Deamido-NAD+

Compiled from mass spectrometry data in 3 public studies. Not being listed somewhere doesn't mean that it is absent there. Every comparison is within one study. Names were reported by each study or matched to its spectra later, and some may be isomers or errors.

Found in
- IMR-90 cells (Homo sapiens) — 1 study
- gut (microbial community with Mus musculus) — 1 study

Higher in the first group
- cecal contents of BALB/c mice colonized with a 14-member synthetic human gut microbiota; fiber-rich vs fiber-free diet, both colonized with 14SM: quantified only in 14SM fiber-rich (n=4)